**Proximity partners of the FOXN4 transcription factor in human 293T cells (TurboID)**

FOXN4 is a forkhead transcription factor that is involved in retinal and neural development. It was fused to the biotin ligase TurboID and expressed in human 293T cells, and the biotin-labelled proteins near it were enriched on streptavidin. These pull-downs were compared with pull-downs from cells expressing TurboID alone, as part of a survey of FOX proteins in Wnt/β-catenin signalling.

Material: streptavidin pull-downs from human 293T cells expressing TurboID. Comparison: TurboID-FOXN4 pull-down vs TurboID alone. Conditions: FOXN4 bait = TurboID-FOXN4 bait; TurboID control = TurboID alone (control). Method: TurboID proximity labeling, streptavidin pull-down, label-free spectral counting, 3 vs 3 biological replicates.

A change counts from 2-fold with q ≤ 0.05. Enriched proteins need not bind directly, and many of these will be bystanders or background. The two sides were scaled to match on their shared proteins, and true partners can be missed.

Of 2344 proteins compared, 160 were enriched.

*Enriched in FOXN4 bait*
- SMARCC1 | 34x, 3/3 agree
- ARID1A | 24x, 3/3 agree
- SMARCA4 | 23x, 3/3 agree
- CHD7 | 21x, 3/3 agree
- AMOT | 21x, 3/3 agree
- NUMA1 | 21x, 3/3 agree
- KDM3B | 21x, 3/3 agree
- UBR5 | 20x, 3/3 agree
- DIDO1 | 20x, 3/3 agree
- SIN3A | 20x, 3/3 agree
- RBM17 | 19x, 3/3 agree
- MAP1B | 19x, 3/3 agree
- OGT | 18x, 3/3 agree
- SUGP2 | 18x, 3/3 agree
- SBNO1 | 18x, 3/3 agree
- RPRD2 | 18x, 3/3 agree
- SEC16A | 17x, 3/3 agree
- KIF4A | 15x, 3/3 agree
- ZNF638 | 15x, 3/3 agree
- CNOT1 | 15x, 3/3 agree
- MDC1 | 14x, 3/3 agree
- SYMPK | 14x, 3/3 agree
- MTA1 | 14x, 3/3 agree
- INCENP | 13x, 3/3 agree
- HCFC1 | 13x, 3/3 agree
- DSP | 12x, 3/3 agree
- TJP1 | 12x, 3/3 agree
- WIZ | 12x, 3/3 agree
- PRRC2B | 12x, 3/3 agree
- BAZ1A | 11x, 3/3 agree
- RNF40 | 11x, 3/3 agree
- SHTN1 | 11x, 3/3 agree
- NCOR1 | 11x, 3/3 agree
- CHAF1A | 11x, 3/3 agree
- CDKN2AIP | 9.7x, 3/3 agree
- SMARCC2 | 9.5x, 3/3 agree
- SMARCD3 | 9.2x, 3/3 agree
- CDK12 | 9.2x, 3/3 agree
- L3MBTL3 | 9.2x, 3/3 agree
- FLNA | 9x, 3/3 agree
- PHF8 | 8.8x, 3/3 agree
- TLE3 | 8.8x, 3/3 agree
- SPEN | 8.7x, 3/3 agree
- RANBP2 | 8.5x, 3/3 agree
- GTF3C3 | 8.4x, 3/3 agree
- WAPL | 8.3x, 3/3 agree
- MED15 | 8.2x, 3/3 agree
- ZMYM4 | 8.2x, 3/3 agree
- RBBP6 | 8.1x, 3/3 agree
- TRIP12 | 8.1x, 3/3 agree
- PC | 7.9x, 3/3 agree
- PRRC2A | 7.9x, 3/3 agree
- GTF3C1 | 7.8x, 3/3 agree
- DOCK7 | 7.7x, 3/3 agree
- POM121C | 7.6x, 3/3 agree
- ZFYVE16 | 7.4x, 3/3 agree
- PRPF8 | 7.1x, 3/3 agree
- MKI67 | 7x, 3/3 agree
- ZCCHC8 | 6.8x, 3/3 agree
- CHAMP1 | 6.8x, 3/3 agree
- SPAG9 | 6.7x, 3/3 agree
- PHF3 | 6.7x, 3/3 agree
- ZC3H4 | 6.5x, 3/3 agree
- CIZ1 | 6.5x, 3/3 agree
- GATAD2A | 6.5x, 3/3 agree
- POGZ | 6.4x, 3/3 agree
- AHNAK | 6.4x, 3/3 agree
- BRD4 | 6.3x, 3/3 agree
- GATAD2B | 6.3x, 3/3 agree
- GTF2I | 6.2x, 3/3 agree
- GTF3C5 | 6.2x, 3/3 agree
- ARID3B | 6.1x, 3/3 agree
- STRBP | 6.1x, 3/3 agree
- TOX4 | 6.1x, 3/3 agree
- CHD4 | 5.9x, 3/3 agree
- NUP214 | 5.8x, 3/3 agree
- PPP1R10 | 5.8x, 3/3 agree
- FIP1L1 | 5.7x, 3/3 agree
- NUP133 | 5.6x, 3/3 agree
- ANKHD1 | 5.5x, 3/3 agree
- DNTTIP2 | 5.5x, 3/3 agree
- ADNP | 5.3x, 3/3 agree
- PRPF40A | 5.1x, 3/3 agree
- NUP153 | 5x, 3/3 agree
- SON | 4.9x, 3/3 agree
- YLPM1 | 4.8x, 3/3 agree
- TFIP11 | 4.7x, 3/3 agree
- SMARCB1 | 4.6x, 3/3 agree
- PKN1 | 4.5x, 3/3 agree
- PRRC2C | 4.3x, 3/3 agree
- RNF20 | 4.3x, 3/3 agree
- SMARCA5 | 4.2x, 3/3 agree
- RBM25 | 4.2x, 3/3 agree
- U2SURP | 4.1x, 3/3 agree
- CPSF2 | 4x, 3/3 agree
- NKRF | 4x, 3/3 agree
- UBTF | 3.9x, 3/3 agree
- CDC5L | 3.9x, 3/3 agree
- MAP4 | 3.8x, 3/3 agree
- CHERP | 3.8x, 3/3 agree
- UTP14A | 3.7x, 3/3 agree
- POLR2A | 3.5x, 3/3 agree
- TJP2 | 3.3x, 3/3 agree
- TCERG1 | 3.3x, 3/3 agree
- CEP170 | 3.2x, 3/3 agree
- SMC3 | 3.2x, 3/3 agree
- DHX38 | 3.2x, 3/3 agree
- INTS13 | 3.1x, 3/3 agree
- ZC3H14 | 3.1x, 3/3 agree
- PRPF3 | 3.1x, 3/3 agree
- SART1 | 3.1x, 3/3 agree
- BAZ1B | 3.1x, 3/3 agree
- GIGYF2 | 3.1x, 3/3 agree
- CCAR2 | 3x, 3/3 agree
- CSTF2T | 3x, 3/3 agree
- CCAR1 | 2.8x, 3/3 agree
- RBM10 | 2.8x, 3/3 agree
- MED17 | 2.7x, 3/3 agree
- DDX46 | 2.6x, 3/3 agree
- ZC3H11A | 2.6x, 3/3 agree
- TOP2A | 2.5x, 3/3 agree
- ZFR | 2.5x, 3/3 agree
- ATXN2L | 2.3x, 3/3 agree
- HELLS | 2.2x, 3/3 agree
- SF3B1 | 2.2x, 3/3 agree
- EFTUD2 | 2.2x, 3/3 agree
- SNW1 | 2.1x, 3/3 agree
- EXOSC10 | 2x, 3/3 agree

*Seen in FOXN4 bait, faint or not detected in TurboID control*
- FOXN4 | 3/3 replicates
- SMCHD1 | 3/3 replicates
- CPSF1 | 3/3 replicates
- EP300 | 3/3 replicates
- BCORL1 | 3/3 replicates
- TLE4 | 3/3 replicates
- ZBTB10 | 3/3 replicates
- BAZ2A | 3/3 replicates
- CHD8 | 3/3 replicates
- CTR9 | 3/3 replicates
- XAB2 | 3/3 replicates
- CUX1 | 3/3 replicates
- BPTF | 3/3 replicates
- BCOR | 3/3 replicates
- PAF1 | 3/3 replicates
- EIF4ENIF1 | 3/3 replicates
- BEND3 | 3/3 replicates
- ACTL6A | 3/3 replicates
- SCAF11 | 3/3 replicates
- KMT2A | 3/3 replicates
- ZNF318 | 3/3 replicates
- TASOR | 3/3 replicates
- RAI1 | 3/3 replicates
- SCAF8 | 3/3 replicates
- SUGP1 | 3/3 replicates
- KDM1A | 3/3 replicates
- GSE1 | 3/3 replicates
- ACACA | 3/3 replicates
- TAF6 | 3/3 replicates
- JUNB | 3/3 replicates
- CPSF4 | 3/3 replicates
- SCAF4 | 3/3 replicates

The SWI/SNF subunits SMARCC1, ARID1A and SMARCA4 lead the list. They are joined by chromatin regulators including CHD7, CHD8, SIN3A, MTA1 and EP300, and by the Groucho/TLE corepressor TLE4. Several cytoplasmic and junctional proteins are also enriched (desmoplakin, ZO-1, angiomotin, SEC16A, MAP1B), so some labelling probably happens outside the nucleus, for example before the fusion is imported.